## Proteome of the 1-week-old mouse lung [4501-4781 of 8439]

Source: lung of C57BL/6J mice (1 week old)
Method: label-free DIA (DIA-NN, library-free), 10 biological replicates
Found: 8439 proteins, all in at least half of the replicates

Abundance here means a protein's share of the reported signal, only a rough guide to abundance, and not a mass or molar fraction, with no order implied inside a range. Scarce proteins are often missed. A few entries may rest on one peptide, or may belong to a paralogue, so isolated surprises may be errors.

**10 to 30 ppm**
Abhd2 (Monoacylglycerol lipase ABHD2) [Q9QXM0]; Acad10 (Acyl-CoA dehydrogenase family member 10) [Q8K370]; Acbd5 (Acyl-CoA-binding domain-containing protein 5) [Q5XG73]; Adarb1 (Double-stranded RNA-specific editase 1) [Q91ZS8]; Add2 (Beta-adducin) [Q9QYB8]; Afm (Afamin) [O89020]; Ahsa2 (Activator of 90 kDa heat shock protein ATPase homolog 2) [Q8N9S3]; Alg11 (GDP-Man:Man(3)GlcNAc(2)-PP-Dol alpha-1,2-mannosyltransferase) [Q3TZM9]; Alkbh3 (Alpha-ketoglutarate-dependent dioxygenase alkB homolog 3) [Q8K1E6]; Amacr (Alpha-methylacyl-CoA racemase) [O09174]; Anapc7 (Anaphase-promoting complex subunit 7) [Q9WVM3]; Ankrd28 (Serine/threonine-protein phosphatase 6 regulatory ankyrin repeat subunit A) [Q505D1]; Ano10 (Anoctamin-10) [Q8BH79]; Aox1 (Aldehyde oxidase 1) [O54754]; Apoc2 (Apolipoprotein C-II) [Q05020]; Apoc3 (Apolipoprotein C-III) [P33622]; Arhgap24 (Rho GTPase-activating protein 24) [Q8C4V1]; Arhgef15 (Rho guanine nucleotide exchange factor 15) [Q5FWH6]; Arhgef18 (Rho guanine nucleotide exchange factor 18) [Q6P9R4]; Arhgef33 (Rho guanine nucleotide exchange factor 33) [Q8BW86]; Ascc3 (Activating signal cointegrator 1 complex subunit 3) [E9PZJ8]; Ash2l (Set1/Ash2 histone methyltransferase complex subunit ASH2) [Q91X20]; Atf7ip (Activating transcription factor 7-interacting protein 1) [Q7TT18]; Baz2a (Bromodomain adjacent to zinc finger domain protein 2A) [Q91YE5]; Bod1l (Biorientation of chromosomes in cell division protein 1-like 1) [E9Q6J5]; Braf (Serine/threonine-protein kinase B-raf) [P28028]; Btaf1 (B-TFIID TATA-box-binding protein-associated factor 1) [E9QAE3].
Carnmt1 (Carnosine N-methyltransferase) [Q80UY1]; Caskin1 (Caskin-1) [Q6P9K8]; Caskin2 (Caskin-2) [Q8VHK1]; Casp2 (Caspase-2) [P29594]; Ccdc12 (Coiled-coil domain-containing protein 12) [Q8R344]; Ccdc8 (Coiled-coil domain-containing protein 8 homolog) [D3YZV8]; Cdc123 (Translation initiation factor eIF2 assembly protein) [Q8CII2]; Cdk2 (Cyclin-dependent kinase 2) [P97377]; Cdk7 (Cyclin-dependent kinase 7) [Q03147]; Cers4 (Ceramide synthase 4) [Q9D6J1]; Cetn2 (Centrin-2) [Q9R1K9]; Chd3 (DNA helicase) [B1AR17]; Chkb (Choline/ethanolamine kinase) [O55229]; Cic (Protein capicua homolog) [Q924A2]; Clcn7 (H(+)/Cl(-) exchange transporter 7) [O70496]; Clec1a (C-type lectin domain family 1 member A) [Q8BWY2]; Clspn (Claspin) [Q80YR7]; Clybl (Citramalyl-CoA lyase, mitochondrial) [Q8R4N0]; Cnot7 (CCR4-NOT transcription complex subunit 7) [Q60809]; Cobl (Protein cordon-bleu) [Q5NBX1]; Cog4 (Conserved oligomeric Golgi complex subunit 4) [Q8R1U1]; Commd7 (COMM domain-containing protein 7) [Q8BG94]; Cox20 (Cytochrome c oxidase assembly protein COX20, mitochondrial) [Q9D7J4]; Crabp1 (Cellular retinoic acid-binding protein 1) [P62965]; Cryzl2 (Quinone oxidoreductase-like protein 2) [Q3UNZ8]; Csrp3 (Cysteine and glycine-rich protein 3) [P50462]; Ctc1 (CST complex subunit CTC1) [Q5SUQ9].
Ctsg (Cathepsin G) [P28293]; Derl2 (Derlin-2) [Q8BNI4]; Dip2c (Disco-interacting protein 2 homolog C) [E9PWR4]; Dnaaf9 (Dynein axonemal assembly factor 9) [Q7TT23]; Dock8 (Dedicator of cytokinesis protein 8) [Q8C147]; Dok1 (Docking protein 1) [P97465]; Dpp8 (Dipeptidyl peptidase 8) [Q80YA7]; Dpy19l1 (Protein C-mannosyl-transferase DPY19L1) [A6X919]; Dtnb (Dystrobrevin beta) [O70585]; Echdc3 (Enoyl-CoA hydratase domain-containing protein 3, mitochondrial) [Q9D7J9]; Eef2k (Eukaryotic elongation factor 2 kinase) [O08796]; Egfr (Epidermal growth factor receptor) [Q01279]; Eif2ak2 (Interferon-induced, double-stranded RNA-activated protein kinase) [Q03963]; Eif4ebp2 (Eukaryotic translation initiation factor 4E-binding protein 2) [P70445]; Elane (Neutrophil elastase) [Q3UP87]; Elof1 (Transcription elongation factor 1 homolog) [P60003]; Eml3 (Echinoderm microtubule-associated protein-like 3) [Q8VC03]; Emp3 (Epithelial membrane protein 3) [O35912]; Epha2 (Ephrin type-A receptor 2) [Q03145]; Ephb4 (Ephrin type-B receptor 4) [P54761]; Etv6 (Transcription factor ETV6) [P97360]; Exosc2 (Exosome complex component RRP4) [Q8VBV3]; Faah (Fatty-acid amide hydrolase 1) [O08914]; Fam168a (Protein FAM168A) [Q8BGZ2]; Fam89b (Leucine repeat adapter protein 25) [Q9QUI1]; Fmnl1 (Formin-like protein 1) [Q9JL26]; Fnbp4 (Formin-binding protein 4) [Q6ZQ03].
Frem2 (FRAS1-related extracellular matrix protein 2) [Q6NVD0]; Ftsj3 (pre-rRNA 2'-O-ribose RNA methyltransferase FTSJ3) [Q9DBE9]; Fuom (Fucose mutarotase) [Q8R2K1]; Fut11 (GDP-fucose protein O-fucosyltransferase 4) [Q8BHC9]; Gcc1 (GRIP and coiled-coil domain-containing protein 1) [Q9D4H2]; Gga2 (ADP-ribosylation factor-binding protein GGA2) [Q6P5E6]; Gkap1 (G kinase-anchoring protein 1) [Q9JMB0]; Gmeb1 (Glucocorticoid modulatory element-binding protein 1) [Q9JL60]; Gpalpp1 (GPALPP motifs-containing protein 1) [Q69ZC8]; Gpsm1 (G-protein-signaling modulator 1) [Q6IR34]; Gripap1 (GRIP1-associated protein 1) [Q8VD04]; Grk6 (G protein-coupled receptor kinase 6) [O70293]; Gtf3c3 (General transcription factor IIIC, polypeptide 3) [Q3TMP1]; Hdac6 (Protein deacetylase HDAC6) [Q9Z2V5]; Hddc2 (5'-deoxynucleotidase HDDC2) [Q3SXD3]; Hebp1 (Heme-binding protein 1) [Q9R257]; Heg1 (Protein HEG homolog 1) [E9Q7X6]; Heph (Hephaestin) [Q9Z0Z4]; Hgsnat (Heparan-alpha-glucosaminide N-acetyltransferase) [Q3UDW8]; Hikeshi (Protein Hikeshi) [Q9DD02]; Ift22 (Intraflagellar transport protein 22 homolog) [Q9DAI2]; Ift27 (Intraflagellar transport protein 27 homolog) [Q9D0P8]; Igfbp4 (Insulin-like growth factor-binding protein 4) [P47879]; Imp4 (U3 small nucleolar ribonucleoprotein protein IMP4) [Q8VHZ7]; Inhca (Inhibitor of carbonic anhydrase) [Q9DBD0]; Inppl1 (Phosphatidylinositol 3,4,5-trisphosphate 5-phosphatase 2) [Q6P549]; Ints10 (Integrator complex subunit 10) [Q8K2A7].
Ints8 (Integrator complex subunit 8) [Q80V86]; Isca2 (Iron-sulfur cluster assembly 2 homolog, mitochondrial) [Q9DCB8]; Kctd10 (BTB/POZ domain-containing adapter for CUL3-mediated RhoA degradation protein 3) [Q922M3]; Kif19 (Kinesin-like protein KIF19) [Q99PT9]; Kifc1 (Kinesin-like protein KIFC1) [Q9QWT9]; Lars2 (Probable leucine--tRNA ligase, mitochondrial) [Q8VDC0]; Leo1 (RNA polymerase-associated protein LEO1) [Q5XJE5]; Lmf1 (Lipase maturation factor 1) [Q3U3R4]; Lrch3 (DISP complex protein LRCH3) [Q8BVU0]; Lrrc45 (Leucine-rich repeat-containing protein 45) [Q8CIM1]; Ltn1 (E3 ubiquitin-protein ligase listerin) [Q6A009]; Magi3 (Membrane-associated guanylate kinase, WW and PDZ domain-containing protein 3) [Q9EQJ9]; Maip1 (m-AAA protease-interacting protein 1, mitochondrial) [Q8BHE8]; Man2b2 (Epididymis-specific alpha-mannosidase) [O54782]; Map3k3 (Mitogen-activated protein kinase kinase kinase 3) [Q61084]; Map3k5 (Mitogen-activated protein kinase kinase kinase 5) [O35099]; Mark4 (MAP/microtubule affinity-regulating kinase 4) [Q8CIP4]; Med17 (Mediator of RNA polymerase II transcription subunit 17) [Q8VCD5]; Mff (Mitochondrial fission factor) [Q6PCP5]; Mfn2 (Mitofusin-2) [Q80U63]; Mgat1 (Alpha-1,3-mannosyl-glycoprotein 2-beta-N-acetylglucosaminyltransferase) [P27808]; Mical3 ([F-actin]-monooxygenase MICAL3) [Q8CJ19]; Mier1 (Mesoderm induction early response protein 1) [Q5UAK0]; Mipep (Mitochondrial intermediate peptidase) [A6H611]; Mlf2 (Myeloid leukemia factor 2) [Q99KX1]; Mlycd (Malonyl-CoA decarboxylase, mitochondrial) [Q99J39]; Mpzl1 (Myelin protein zero-like protein 1) [Q3TEW6].
Mre11 (Double-strand break repair protein MRE11) [Q61216]; Mrpl21 (Large ribosomal subunit protein bL21m) [Q9D1N9]; Mrpl23 (Large ribosomal subunit protein uL23m) [O35972]; Mrpl24 (Large ribosomal subunit protein uL24m) [Q9CQ06]; Mrpl47 (Large ribosomal subunit protein uL29m) [Q8K2Y7]; Mrps22 (Small ribosomal subunit protein mS22) [Q9CXW2]; Mrps24 (Small ribosomal subunit protein uS3m) [Q9CQV5]; mt-Nd2 (NADH-ubiquinone oxidoreductase chain 2) [P03893]; Mtmr12 (Myotubularin-related protein 12) [Q80TA6]; Mtus1 (Microtubule-associated tumor suppressor 1 homolog) [Q5HZI1]; Myd88 (Myeloid differentiation primary response protein MyD88) [P22366]; Myo1g (Unconventional myosin-Ig) [Q5SUA5]; Naa38 (N-alpha-acetyltransferase 38, NatC auxiliary subunit) [Q9D2U5]; Ncdn (Neurochondrin) [Q9Z0E0]; Ncor2 (Nuclear receptor corepressor 2) [Q9WU42]; Nde1 (Nuclear distribution protein nudE homolog 1) [Q9CZA6]; Nectin3 (Nectin-3) [Q9JLB9]; Nf1 (Neurofibromin) [Q04690]; Nf2 (Merlin) [P46662]; Nfkb2 (Nuclear factor NF-kappa-B p100 subunit) [Q9WTK5]; Nhsl2 (NHS-like protein 2) [B1AXH1]; Nme7 (Nucleoside diphosphate kinase homolog 7) [Q9QXL8]; Noc3l (Nucleolar complex protein 3 homolog) [Q8VI84]; Nosip (Nitric oxide synthase-interacting protein) [Q9D6T0]; Nrbp2 (Nuclear receptor-binding protein 2) [Q91V36]; Ogfod3 (2-oxoglutarate and iron-dependent oxygenase domain-containing protein 3) [Q9D136]; Ovca2 (Esterase OVCA2) [Q9D7E3].
P2rx4 (P2X purinoceptor 4) [Q9JJX6]; Pacs2 (Phosphofurin acidic cluster sorting protein 2) [Q3V3Q7]; Pam16 (Mitochondrial import inner membrane translocase subunit TIM16) [Q9CQV1]; Pank4 (4'-phosphopantetheine phosphatase) [Q80YV4]; Parg (Poly(ADP-ribose) glycohydrolase) [O88622]; Parp12 (Protein mono-ADP-ribosyltransferase PARP12) [Q8BZ20]; Pbk (Lymphokine-activated killer T-cell-originated protein kinase) [Q9JJ78]; Pbld2 (Phenazine biosynthesis-like domain-containing protein 2) [Q9CXN7]; Pcif1 (mRNA (2'-O-methyladenosine-N(6)-)-methyltransferase) [P59114]; Pdk1 ([Pyruvate dehydrogenase (acetyl-transferring)] kinase isozyme 1, mitochondrial) [Q8BFP9]; Peak1 (Inactive tyrosine-protein kinase PEAK1) [Q69Z38]; Pelo (Protein pelota homolog) [Q80X73]; Pex5 (Peroxisomal targeting signal 1 receptor) [O09012]; Pgm2l1 (Glucose 1,6-bisphosphate synthase) [Q8CAA7]; Pi4k2a (Phosphatidylinositol 4-kinase type 2-alpha) [Q2TBE6]; Piezo1 (Piezo-type mechanosensitive ion channel component 1) [E2JF22]; Pip4k2a (Phosphatidylinositol 5-phosphate 4-kinase type-2 alpha) [O70172]; Pitpnm2 (Membrane-associated phosphatidylinositol transfer protein 2) [Q6ZPQ6]; Pkp2 (Plakophilin-2) [Q9CQ73]; Pkp4 (Plakophilin-4) [Q68FH0]; Pla2g4a (Cytosolic phospholipase A2) [P47713]; Plaat3 (Phospholipase A and acyltransferase 3) [Q8R3U1]; Plbd1 (Phospholipase B-like 1) [Q8VCI0]; Plin1 (Perilipin-1) [Q8CGN5]; Polb (DNA polymerase beta) [Q8K409]; Pold2 (DNA polymerase delta subunit 2) [O35654]; Polr1c (DNA-directed RNA polymerases I and III subunit RPAC1) [P52432].
Pom121 (Nuclear envelope pore membrane protein POM 121) [Q8K3Z9]; Ppef2 (Serine/threonine-protein phosphatase with EF-hands 2) [O35385]; Ppp1r10 (Serine/threonine-protein phosphatase 1 regulatory subunit 10) [Q80W00]; Ppp1r11 (E3 ubiquitin-protein ligase PPP1R11) [Q8K1L5]; Prag1 (Inactive tyrosine-protein kinase PRAG1) [Q571I4]; Prpf39 (Pre-mRNA-processing factor 39) [Q8K2Z2]; Pter (N-acetyltaurine hydrolase) [Q60866]; Ptk2b (Protein-tyrosine kinase 2-beta) [Q9QVP9]; Ptprg (Receptor-type tyrosine-protein phosphatase gamma) [Q05909]; Pum3 (Pumilio homolog 3) [Q8BKS9]; Rab25 (Ras-related protein Rab-25) [Q9WTL2]; Rabgap1l (Rab GTPase-activating protein 1-like) [A6H6A9]; Rad50 (DNA repair protein RAD50) [P70388]; Ralbp1 (RalA-binding protein 1) [Q62172]; Rasgrp2 (RAS guanyl-releasing protein 2) [Q9QUG9]; Rbm28 (RNA-binding protein 28) [Q8CGC6]; Rbm6 (RNA-binding motif protein 6) [S4R1W5]; Relch (RAB11-binding protein RELCH) [Q148V7]; Rilpl1 (RILP-like protein 1) [Q9JJC6]; Rnaseh2b (Ribonuclease H2 subunit B) [Q80ZV0]; Rnf123 (E3 ubiquitin-protein ligase RNF123) [Q5XPI3]; Rnf181 (E3 ubiquitin-protein ligase RNF181) [Q9CY62]; Ror2 (Tyrosine-protein kinase transmembrane receptor ROR2) [Q9Z138]; Rptor (Regulatory-associated protein of mTOR) [Q8K4Q0]; Rrm2 (Ribonucleoside-diphosphate reductase subunit M2) [P11157]; Rtkn (Rhotekin) [Q8C6B2]; Sap30bp (SAP30-binding protein) [Q02614].
Scgb3a1 (Secretoglobin family 3A member 1) [Q920D7]; Scly (Selenocysteine lyase) [Q9JLI6]; Sdcbp (Syntenin-1) [O08992]; Serpinb5 (Serpin B5) [P70124]; Serpind1 (Heparin cofactor 2) [P49182]; Shoc2 (Leucine-rich repeat protein SHOC-2) [O88520]; Shq1 (Protein SHQ1 homolog) [Q7TMX5]; Shtn1 (Shootin-1) [Q8K2Q9]; Slc25a17 (Peroxisomal membrane protein PMP34) [O70579]; Slc35a1 (CMP-sialic acid transporter) [Q61420]; Slc37a4 (Solute carrier family 37 (glucose-6-phosphate transporter), member 4) [A0A1L1SUI3]; Slc43a1 (Large neutral amino acids transporter small subunit 3) [Q8BSM7]; Slc4a1ap (Solute carrier family 4 (anion exchanger), member 1, adaptor protein) [E9PX68]; Snap47 (Synaptosomal-associated protein 47) [Q8R570]; Snapin (SNARE-associated protein Snapin) [Q9Z266]; Snrnp27 (U4/U6.U5 small nuclear ribonucleoprotein 27 kDa protein) [Q8K194]; Spast (Spastin) [Q9QYY8]; Spats2 (Spermatogenesis-associated serine-rich protein 2) [Q8K1N4]; Spats2l (SPATS2-like protein) [Q91WJ7]; Ssh3 (Protein phosphatase Slingshot homolog 3) [Q8K330]; Stk10 (Serine/threonine-protein kinase 10) [O55098]; Strbp (Spermatid perinuclear RNA-binding protein) [Q91WM1]; Sulf1 (Extracellular sulfatase Sulf-1) [Q8K007]; Synpo2 (Synaptopodin-2) [Q91YE8]; Tab1 (TGF-beta-activated kinase 1 and MAP3K7-binding protein 1) [Q8CF89]; Taco1 (Translational activator of cytochrome c oxidase 1) [Q8K0Z7]; Taf7 (Transcription initiation factor TFIID subunit 7) [Q9R1C0].
Taok1 (Serine/threonine-protein kinase TAO1) [Q5F2E8]; Tap2 (Antigen peptide transporter 2) [P36371]; Tbc1d5 (TBC1 domain family member 5) [Q80XQ2]; Tbce (Tubulin-specific chaperone E) [Q8CIV8]; Tcirg1 (V-type proton ATPase subunit a) [Q9JHF5]; Thbs4 (Thrombospondin-4) [Q9Z1T2]; Timm10b (Mitochondrial import inner membrane translocase subunit Tim10 B) [Q9WV96]; Timm29 (Mitochondrial import inner membrane translocase subunit Tim29) [Q8BGX2]; Tmem164 (Transmembrane protein 164) [Q6PHN7]; Tmem168 (Transmembrane protein 168) [Q91VX9]; Tmem176a (Transmembrane protein 176A) [Q9DCS1]; Tmem87a (Transmembrane protein 87A) [Q8BXN9]; Triap1 (TP53-regulated inhibitor of apoptosis 1) [Q9D8Z2]; Trmt2a (tRNA (uracil-5-)-methyltransferase homolog A) [Q8BNV1]; Tspan15 (Tetraspanin-15) [F7BWT7]; Tspan18 (Tetraspanin-18) [Q80WR1]; Tspan7 (Tetraspanin-7) [Q62283]; Ttl (Tubulin--tyrosine ligase) [P38585]; Tuba8 (Tubulin alpha-8 chain) [Q9JJZ2]; Tubgcp2 (Gamma-tubulin complex component 2) [Q921G8]; Tvp23b (Golgi apparatus membrane protein TVP23 homolog B) [Q9D8T4]; Uap1 (UDP-N-acetylhexosamine pyrophosphorylase) [Q91YN5]; Ubac2 (Ubiquitin-associated domain-containing protein 2) [Q8R1K1]; Ubtd2 (Ubiquitin domain-containing protein 2) [Q6PGH0]; Uprt (Uracil phosphoribosyltransferase homolog) [B1AVZ0]; Use1 (Vesicle transport protein USE1) [Q9CQ56]; Usf1 (Upstream stimulatory factor 1) [Q61069].
Uxt (Protein UXT) [Q9WTZ0]; Vamp5 (Vesicle-associated membrane protein 5) [Q9Z2P8]; Vav3 (Guanine nucleotide exchange factor VAV3) [Q9R0C8]; Vps51 (Vacuolar protein sorting-associated protein 51 homolog) [Q3UVL4]; Vrk3 (Serine/threonine-protein kinase VRK3) [Q8K3G5]; Wdfy1 (WD repeat and FYVE domain-containing protein 1) [E9Q4P1]; Wdfy3 (WD repeat and FYVE domain-containing protein 3) [Q6VNB8]; Wdr13 (WD repeat-containing protein 13) [Q91V09]; Wdr70 (WD repeat-containing protein 70) [Q3TWF6]; Ypel5 (Protein yippee-like 5) [P62700]; Zc3hc1 (Zinc finger C3HC-type protein 1) [Q80YV2].